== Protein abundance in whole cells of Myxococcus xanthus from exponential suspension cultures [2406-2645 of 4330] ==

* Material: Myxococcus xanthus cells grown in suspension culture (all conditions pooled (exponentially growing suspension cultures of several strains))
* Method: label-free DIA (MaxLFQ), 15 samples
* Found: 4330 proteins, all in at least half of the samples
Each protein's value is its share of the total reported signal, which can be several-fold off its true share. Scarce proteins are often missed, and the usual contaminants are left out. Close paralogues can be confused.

2406. MXAN_1633 – Acetyltransferase, GNAT family [Q1DBT8]  39 ppm
2407. gpmA – 2,3-bisphosphoglycerate-dependent phosphoglycerate mutase [Q1D101]  39 ppm
2408. MXAN_5496 – ArsC family protein [Q1D134]  39 ppm
2409. MXAN_2898 – ATP-dependent metalloprotease, FtsH family [Q1D8B4]  39 ppm
2410. kdtA – 3-deoxy-D-manno-octulosonic-acid transferase [Q1D397]  39 ppm
2411. MXAN_7022 – Putative multidrug resistance protein NorM [Q1CWT8]  39 ppm
2412. MXAN_3636 – Non-ribosomal peptide synthetase [Q1D6A0]  39 ppm
2413. lexA – LexA repressor [Q1D406]  39 ppm
2414. MXAN_2978 – 5-formyltetrahydrofolate cyclo-ligase [Q1D836]  39 ppm
2415. MXAN_2379 – Acyl-CoA oxidase/dehydrogenase middle domain-containing protein [Q1D9S4]  39 ppm
2416. MXAN_3266 – Putative membrane protein [Q1D7A8]  39 ppm
2417. MXAN_1531 – NAD-dependent epimerase/dehydratase domain-containing protein [Q1DC40]  39 ppm
2418. MXAN_5333 – Glycosyl transferase, group 1 [Q1D1J0]  39 ppm
2419. MXAN_3202 – Serine/threonine protein kinase [Q1D7H0]  39 ppm
2420. MXAN_3056 – Uncharacterized protein [Q1D7V9]  39 ppm
2421. MXAN_6825 – DUF2804 domain-containing protein [Q1CXD1]  39 ppm
2422. MXAN_0587 – Trypsin domain protein [Q1DER8]  39 ppm
2423. MXAN_5525 – Putative lipoprotein [Q1D105]  39 ppm
2424. MXAN_6280 – PDZ domain-containing protein [Q1CYW6]  39 ppm
2425. MXAN_3957 – Lipoprotein [Q1D5D6]  39 ppm
2426. MXAN_3223 – EVE domain-containing protein [Q1D7F1]  39 ppm
2427. MXAN_4436 – General secretory system II protein E, N-terminal domain protein [Q1D416]  39 ppm
2428. MXAN_6734 – Response regulator/sensory box histidine kinase [Q1CXM2]  39 ppm
2429. MXAN_0449 – Uncharacterized protein [Q1DF54]  39 ppm
2430. MXAN_4833 – Uncharacterized protein [Q1D2X9]  39 ppm
2431. MXAN_1672 – Lipoprotein [Q1DBP9]  39 ppm
2432. prmC – Release factor glutamine methyltransferase [Q1D2Q8]  39 ppm
2433. MXAN_5875 – Peptidase MA-like domain-containing protein [Q1D011]  39 ppm
2434. MXAN_2289 – Peptidase, M20E (Gly-X carboxypeptidase) subfamily [Q1DA13]  39 ppm
2435. MXAN_0948 – Putative zinc-finger domain-containing protein [Q1DDR4]  39 ppm
2436. MXAN_4668 – DUF4292 domain-containing protein [Q1D3D9]  39 ppm
2437. pheA – Chorismate mutase/prephenate dehydratase [Q1D7F3]  39 ppm
2438. MXAN_1896 – Serine/threonine protein kinase [Q1DB32]  39 ppm
2439. MXAN_2958 – Tetratricopeptide repeat protein [Q1D856]  39 ppm
2440. MXAN_7507 – Uncharacterized protein [Q1CVG3]  38 ppm
2441. MXAN_5359 – Metallo-beta-lactamase family protein [Q1D1G4]  38 ppm
2442. MXAN_2712 – Enoyl-CoA hydratase/isomerase family protein [Q1D8U4]  38 ppm
2443. MXAN_4805 – Type VI secretion-associated protein [Q1D307]  38 ppm
2444. MXAN_5122 – Spermine/spermidine synthase family protein [Q1D247]  38 ppm
2445. MXAN_1263 – Uncharacterized protein [Q1DCV3]  38 ppm
2446. MXAN_0313 – Mandelate racemase/muconate lactonizing enzyme family protein [Q1DFI0]  38 ppm
2447. MXAN_7213 – Di-haem cytochrome-c peroxidase [Q1CW97]  38 ppm
2448. MXAN_6790 – GST N-terminal domain-containing protein [Q1CXG6]  38 ppm
2449. MXAN_2209 – Cytochrome c-552 [Q1DA92]  38 ppm
2450. MXAN_7198 – Peptidase M64 N-terminal domain-containing protein [Q1CWB2]  38 ppm
2451. selB – Selenocysteine-specific translation elongation factor [Q1DDD7]  38 ppm
2452. MXAN_2994 – Glycosyl hydrolase, family 57 [Q1D820]  38 ppm
2453. MXAN_0481 – Putative membrane protein [Q1DF22]  38 ppm
2454. MXAN_7366 – Putative lipoprotein [Q1CVV0]  38 ppm
2455. MXAN_4707 – Heptosyltransferase [Q1D3A4]  38 ppm
2456. MXAN_3586 – Uncharacterized protein [Q1D6E7]  38 ppm
2457. MXAN_3955 – Serine/threonine protein kinase [Q1D5D8]  38 ppm
2458. MXAN_3666 – Metallo-beta-lactamase domain-containing protein [Q1D670]  38 ppm
2459. MXAN_1445 – TIGR02265 family protein [Q1DCC1]  38 ppm
2460. MXAN_1924 – Dihydrolipoamide acetyltransferase [Q1DB05]  38 ppm
2461. MXAN_1308 – Immunity MXAN-0049 protein domain-containing protein [Q1DCQ8]  38 ppm
2462. MXAN_7069 – Thioesterase family protein [Q1CWP1]  38 ppm
2463. MXAN_3565 – PNPLA domain-containing protein [Q1D6G8]  38 ppm
2464. MXAN_0350 – Putative membrane protein [Q1DFE9]  38 ppm
2465. MXAN_1592 – Uncharacterized protein [Q1DBX9]  38 ppm
2466. MXAN_3818 – TIGR02265 family protein [Q1D5S3]  38 ppm
2467. MXAN_4723 – LpxI family protein [Q1D388]  38 ppm
2468. gph – Phosphoglycolate phosphatase [Q1CX97]  38 ppm
2469. MXAN_2236 – Putative 5'-nucleotidase [Q1DA66]  38 ppm
2470. MXAN_2043 – Nucleotidyltransferase family protein [Q1DAQ1]  38 ppm
2471. MXAN_5380 – Putative lipoprotein [Q1D1E3]  38 ppm
2472. MXAN_0687 – Ferric siderophore ABC transporter, periplasmic ferric siderophore-binding protein [Q1DEG8]  38 ppm
2473. MXAN_1098 – Oxidoreductase, aldo/keto reductase family [Q1DDB5]  38 ppm
2474. MXAN_2711 – Transcriptional regulator, TetR family [Q1D8U5]  38 ppm
2475. MXAN_2643 – GAF/GGDEF domain protein [Q1D911]  38 ppm
2476. MXAN_5683 – Putative lipoprotein [Q1D0K2]  38 ppm
2477. MXAN_6783 – Decarboxylase, group II [Q1CXH3]  38 ppm
2478. MXAN_0251 – Mce family protein [Q1DFP1]  38 ppm
2479. folC – Tetrahydrofolylpolyglutamate synthase/dihydrofolate synthase [Q1D8V1]  38 ppm
2480. MXAN_2881 – Alcohol dehydrogenase, iron-containing [Q1D8D1]  38 ppm
2481. glgE – Alpha-1,4-glucan:maltose-1-phosphate maltosyltransferase [Q1D651]  37 ppm
2482. cutA – Divalent ion tolerance protein [Q1D2U2]  37 ppm
2483. MXAN_0186 – Putative lipoprotein [Q1DFV4]  37 ppm
2484. MXAN_3220 – Prephenate dehydratase [Q1D7F4]  37 ppm
2485. MXAN_6938 – Putative methyl-accepting chemotaxis protein [Q1CX21]  37 ppm
2486. MXAN_6183 – Serine/threonine protein kinase [Q1CZ59]  37 ppm
2487. MXAN_5374 – Alpha-amylase [Q1D1E9]  37 ppm
2488. MXAN_4236 – CBS domain protein [Q1D4L2]  37 ppm
2489. MXAN_1144 – TPR domain protein [Q1DD69]  37 ppm
2490. MXAN_7308 – Putative transglycosylase [Q1CW02]  37 ppm
2491. menH – Putative 2-succinyl-6-hydroxy-2,4-cyclohexadiene-1-carboxylate synthase [Q1D6K0]  37 ppm
2492. MXAN_2032 – S-adenosylmethionine-dependent methyltransferase domain-containing protein [Q1DAR2]  37 ppm
2493. aceA – Isocitrate lyase [Q1CYF7]  37 ppm
2494. MXAN_0563 – LysM domain protein [Q1DEU1]  37 ppm
2495. MXAN_6116 – Uncharacterized protein [Q1CZC2]  37 ppm
2496. MXAN_4600 – Radical SAM domain protein [Q1D3K5]  37 ppm
2497. MXAN_3043 – Cation efflux family protein [Q1D7X1]  37 ppm
2498. MXAN_4427 – protein-tyrosine-phosphatase [Q1D425]  37 ppm
2499. MXAN_3792 – WD domain G-beta repeat protein [Q1D5U9]  37 ppm
2500. MXAN_1060 – ABC transporter, ATP-binding protein [Q1DDF2]  37 ppm
2501. MXAN_4457 – Type I phosphodiesterase/nucleotide pyrophosphatase family protein [Q1D3Z5]  37 ppm
2502. MXAN_5113 – Universal stress family protein [Q1D256]  37 ppm
2503. MXAN_1234 – Serine/threonine kinase family protein [Q1DCY0]  37 ppm
2504. MXAN_3749 – Putative membrane protein [Q1D5Z2]  37 ppm
2505. MXAN_2224 – Glyoxalase [Q1DA78]  37 ppm
2506. MXAN_6811 – Peptidase, S9A (Prolyl oligopeptidase) subfamily [Q1CXE5]  37 ppm
2507. MXAN_4904 – Tetratricopeptide repeat protein [Q1D2R2]  37 ppm
2508. MXAN_0765 – Tetratricopeptide repeat protein [Q1DE92]  37 ppm
2509. MXAN_7049 – Endonuclease V [Q1CWR1]  37 ppm
2510. MXAN_4722 – OmpA family protein [Q1D389]  37 ppm
2511. moaC – Molybdenum cofactor biosynthesis protein C [Q1DAX9]  37 ppm
2512. MXAN_5903 – TrkA family protein [Q1CZY3]  37 ppm
2513. MXAN_5864 – Putative membrane protein [Q1D022]  37 ppm
2514. MXAN_4800 – Rhs element Vgr family protein [Q1D312]  37 ppm
2515. MXAN_5566 – FxsA-like protein [Q1D0W8]  37 ppm
2516. MXAN_0797 – Acyl-CoA dehydrogenase family protein [Q1DE63]  37 ppm
2517. pkn9 – Serine/threonine protein kinase Pkn9 [Q1DEA2]  37 ppm
2518. MXAN_6450 – Beta-lactamase [Q1CYE9]  37 ppm
2519. MXAN_4000 – Non-ribosomal peptide synthetase [Q1D593]  37 ppm
2520. MXAN_6633 – Putative membrane protein [Q1CXX3]  37 ppm
2521. MXAN_2357 – Conserved domain protein [Q1D9U6]  36 ppm
2522. MXAN_4246 – Histidine kinase [Q1D4K2]  36 ppm
2523. MXAN_6778 – Transcriptional regulator [Q1CXH8]  36 ppm
2524. MXAN_6013 – DnaJ domain protein [Q1CZM5]  36 ppm
2525. MXAN_7463 – Putative alanine dehydrogenase [Q1CVK6]  36 ppm
2526. MXAN_6020 – Methyltransferase domain-containing protein [Q1CZL8]  36 ppm
2527. MXAN_4466 – Uncharacterized protein [Q1D3Y6]  36 ppm
2528. MXAN_6053 – Histidine kinase [Q1CZI5]  36 ppm
2529. MXAN_0871 – Putative serine/threonine protein kinase [Q1DDZ1]  36 ppm
2530. MXAN_5896 – Oxidoreductase, short chain dehydrogenase/reductase family [Q1CZZ0]  36 ppm
2531. MXAN_5375 – Alginate export domain-containing protein [Q1D1E8]  36 ppm
2532. MXAN_3059 – Uncharacterized protein [Q1D7V6]  36 ppm
2533. MXAN_5884 – Uncharacterized protein [Q1D002]  36 ppm
2534. MXAN_5731 – RNA polymerase sigma-70 factor, ECF subfamily [Q1D0F4]  36 ppm
2535. MXAN_5656 – Response regulator [Q1D0M9]  36 ppm
2536. MXAN_5524 – CENP-V/GFA domain-containing protein [Q1D106]  36 ppm
2537. uvrB – UvrABC system protein B [Q1D922]  36 ppm
2538. coaE – Dephospho-CoA kinase [Q1D7Z3]  36 ppm
2539. MXAN_4182 – Lipoprotein [Q1D4R6]  36 ppm
2540. MXAN_3283 – DUF676 domain-containing protein [Q1D791]  36 ppm
2541. MXAN_4740 – Putative membrane protein [Q1D371]  36 ppm
2542. MXAN_3572 – DNA repair protein [Q1D6G1]  36 ppm
2543. MXAN_1568 – LamB/YcsF family/allophanate hydrolase family protein [Q1DC03]  36 ppm
2544. MXAN_6571 – FHA/GAF domain protein [Q1CY30]  36 ppm
2545. folP – Dihydropteroate synthase [Q1D497]  36 ppm
2546. coaX – Type III pantothenate kinase [Q1D4U7]  36 ppm
2547. MXAN_2537 – von Willebrand factor type A domain protein [Q1D9B7]  36 ppm
2548. MXAN_0172 – Sigma-54 dependent DNA-binding response regulator [Q1DFW8]  36 ppm
2549. MXAN_2642 – dTTP/UTP pyrophosphatase [Q1D912]  36 ppm
2550. MXAN_5052 – Response regulator [Q1D2B6]  36 ppm
2551. MXAN_6023 – Uncharacterized protein [Q1CZL5]  36 ppm
2552. MXAN_1290 – Phosphotransferase [Q1DCS6]  36 ppm
2553. MXAN_7221 – Putative lipoprotein [Q1CW89]  36 ppm
2554. MXAN_1647 – DinB-like domain-containing protein [Q1DBS4]  36 ppm
2555. MXAN_3688 – Uncharacterized protein [Q1D648]  36 ppm
2556. dtd – D-aminoacyl-tRNA deacylase [Q1DDE5]  36 ppm
2557. cysN – Sulfate adenylyltransferase subunit 1 [Q1D9W7]  36 ppm
2558. MXAN_1001 – DUF1585 domain-containing protein [Q1DDL1]  36 ppm
2559. MXAN_3095 – Sigma-54 dependent transcriptional regulator, Fis family [Q1D7S5]  36 ppm
2560. MXAN_7306 – DUF2845 domain-containing protein [Q1CW04]  36 ppm
2561. taC – Polyketide TA biosynthesis protein TaC [Q1D5E5]  35 ppm
2562. MXAN_6361 – STAS/SEC14 domain-containing protein [Q1CYN8]  35 ppm
2563. MXAN_7064 – DUF962 domain-containing protein [Q1CWP6]  35 ppm
2564. MXAN_5879 – Sigma-54 dependent transcriptional regulator, Fis family [Q1D007]  35 ppm
2565. MXAN_1194 – N-acetyltransferase family protein [Q1DD20]  35 ppm
2566. MXAN_4567 – PilZ domain-containing protein [Q1D3N8]  35 ppm
2567. MXAN_3906 – Putative lipoprotein [Q1D5I7]  35 ppm
2568. MXAN_1104 – Neutral/alkaline non-lysosomal ceramidase N-terminal domain-containing protein [Q1DDA9]  35 ppm
2569. MXAN_0517 – Acetyltransferase, GNAT family [Q1DEY7]  35 ppm
2570. MXAN_4935 – Putative esterase [Q1D2N2]  35 ppm
2571. hscB – Co-chaperone protein HscB homolog [Q1D2G3]  35 ppm
2572. MXAN_1596 – Acyltransferase domain protein [Q1DBX5]  35 ppm
2573. MXAN_4456 – Thioesterase family protein [Q1D3Z6]  35 ppm
2574. MXAN_6967 – Transcriptional regulator, Fur family [Q1CWZ1]  35 ppm
2575. MXAN_4025 – Outer membrane protein beta-barrel domain-containing protein [Q1D569]  35 ppm
2576. MXAN_0308 – Uncharacterized protein [Q1DFI5]  35 ppm
2577. MXAN_3914 – PepSY-associated TM helix domain protein [Q1D5H9]  35 ppm
2578. MXAN_1953 – Cyclic nucleotide-binding domain protein [Q1DAY2]  35 ppm
2579. glpD – Glycerol-3-phosphate dehydrogenase [Q1CVY1]  35 ppm
2580. MXAN_6649 – Uncharacterized protein [Q1CXV7]  35 ppm
2581. MXAN_5190 – Uncharacterized protein [Q1D1Y0]  35 ppm
2582. MXAN_0532 – Putative transporter [Q1DEX2]  35 ppm
2583. MXAN_6421 – Putative lipoprotein [Q1CYH8]  35 ppm
2584. MXAN_4308 – Tetratricopeptide repeat protein [Q1D4E0]  35 ppm
2585. MXAN_3899 – ABC1 domain protein [Q1D5J4]  35 ppm
2586. MXAN_5813 – Zinc finger/thioredoxin putative domain-containing protein [Q1D073]  35 ppm
2587. MXAN_3332 – DUF2314 domain-containing protein [Q1D742]  35 ppm
2588. MXAN_5757 – Putative lipoprotein [Q1D0C9]  35 ppm
2589. MXAN_4440 – Flagellar motor protein [Q1D412]  35 ppm
2590. MXAN_1605 – Putative permease [Q1DBW6]  35 ppm
2591. MXAN_0983 – Heavy metal efflux pump, CzcA family [Q1DDM9]  35 ppm
2592. MXAN_5865 – Molecular chaperone DnaJ [Q1D021]  35 ppm
2593. mraZ – Transcriptional regulator MraZ [Q1D0S0]  35 ppm
2594. MXAN_4001 – Non-ribosomal peptide synthase/polyketide synthase [Q1D592]  35 ppm
2595. dnaG – DNA primase [Q1D1W7]  35 ppm
2596. MXAN_2317 – Sensory box histidine kinase/response regulator [Q1D9Y6]  35 ppm
2597. MXAN_6031 – Putative chemotaxis protein methyltransferase CheR [Q1CZK7]  34 ppm
2598. MXAN_0245 – Histidine kinase [Q1DFP7]  34 ppm
2599. mmsA – Methylmalonate-semialdehyde dehydrogenase [Q1DG19]  34 ppm
2600. MXAN_4439 – Ig-like domain-containing protein [Q1D413]  34 ppm
2601. MXAN_3461 – Oxidoreductase, short chain dehydrogenase/reductase family [Q1D6R5]  34 ppm
2602. MXAN_6725 – PDZ domain protein [Q1CXN1]  34 ppm
2603. MXAN_6612 – Aerotolerance regulator N-terminal domain-containing protein [Q1CXZ3]  34 ppm
2604. MXAN_4873 – AAA+ ATPase domain-containing protein [Q1D2U3]  34 ppm
2605. lspA – Lipoprotein signal peptidase [Q1DFD0]  34 ppm
2606. MXAN_4075 – Putative membrane protein [Q1D520]  34 ppm
2607. agmN – Hypothetical adventurous gliding motility protein AgmN [Q1DBP8]  34 ppm
2608. rnpA – Ribonuclease P protein component [Q1CVF9]  34 ppm
2609. MXAN_0196 – Histidine kinase [Q1DFU5]  34 ppm
2610. MXAN_5661 – Putative batC protein [Q1D0M4]  34 ppm
2611. MXAN_0856 – TonB family protein [Q1DE06]  34 ppm
2612. MXAN_1233 – Serine/threonine protein kinase [Q1DCY1]  34 ppm
2613. MXAN_3896 – Putative lipoprotein [Q1D5J7]  34 ppm
2614. MXAN_2061 – HAMP domain/HD domain protein [Q1DAN3]  34 ppm
2615. MXAN_5151 – Chemotaxis coupling protein CheW [Q1D219]  34 ppm
2616. MXAN_4750 – ABC transporter, ATP-binding protein [Q1D361]  34 ppm
2617. MXAN_2406 – Uncharacterized protein [Q1D9P7]  34 ppm
2618. MXAN_5515 – Haem-binding uptake Tiki superfamily ChaN domain-containing protein [Q1D115]  34 ppm
2619. MXAN_6477 – ATPase, AAA family [Q1CYC4]  34 ppm
2620. MXAN_0615 – DNA ligase, ATP-dependent [Q1DEP0]  34 ppm
2621. rsmH – Ribosomal RNA small subunit methyltransferase H [Q1D0S2]  34 ppm
2622. MXAN_0459 – Histidine kinase [Q1DF44]  34 ppm
2623. MXAN_2308 – Fe2OG dioxygenase domain-containing protein [Q1D9Z5]  34 ppm
2624. MXAN_6877 – Oxidoreductase, short-chain dehydrogenase/reductase family [Q1CX81]  34 ppm
2625. MXAN_1436 – Hydrolase, alpha/beta fold family [Q1DCD0]  34 ppm
2626. MXAN_7196 – PEGA domain-containing protein [Q1CWB4]  33 ppm
2627. MXAN_5886 – Putative serine/threonine protein kinase [Q1D000]  33 ppm
2628. MXAN_0048 – Uncharacterized protein [Q1DG92]  33 ppm
2629. MXAN_2753 – DUF1330 domain-containing protein [Q1D8Q3]  33 ppm
2630. MXAN_0078 – Oxidoreductase, short-chain dehydrogenase/reductase family [Q1DG62]  33 ppm
2631. MXAN_3935 – Non-ribosomal peptide synthase/polyketide synthase Ta1 [Q1D5F8]  33 ppm
2632. MXAN_3124 – Alanine racemase domain protein [Q1D7P6]  33 ppm
2633. MXAN_7450 – Putative glycosyl hydrolase [Q1CVL8]  33 ppm
2634. MXAN_4445 – Sensory box histidine kinase/response regulator [Q1D407]  33 ppm
2635. MXAN_1616 – Uncharacterized protein [Q1DBV5]  33 ppm
2636. MXAN_0774 – Oxidoreductase, short chain dehydrogenase/reductase family [Q1DE83]  33 ppm
2637. MXAN_0138 – Oxidoreductase [Q1DG02]  33 ppm
2638. MXAN_2446 – Flagellar biosynthesis protein FliO [Q1D9K7]  33 ppm
2639. MXAN_4743 – Putative lipoprotein [Q1D368]  33 ppm
2640. MXAN_6092 – Uncharacterized protein [Q1CZE6]  33 ppm
2641. MXAN_0156 – Uncharacterized protein [Q1DFY4]  33 ppm
2642. MXAN_0910 – Uncharacterized protein [Q1DDV2]  33 ppm
2643. MXAN_4206 – Oxidoreductase, short chain dehydrogenase/reductase family [Q1D4P2]  33 ppm
2644. MXAN_4601 – Non-ribosomal peptide synthase [Q1D3K4]  33 ppm
2645. MXAN_4189 – Tetratricopeptide repeat protein [Q1D4Q9]  33 ppm